C6T9Z5, Formate dehydrogenase, mitochondrial in Glycine max

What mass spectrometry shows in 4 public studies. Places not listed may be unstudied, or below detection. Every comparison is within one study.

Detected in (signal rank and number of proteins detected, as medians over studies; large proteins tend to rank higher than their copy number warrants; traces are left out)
- alternative protein food	no. 76 of 4300 (1 study)
- seed	no. 200 of 3500 (1 study)
- soy milk	no. 58 of 160 (1 study)
- leaf	no. 1100 of 7200 (1 study)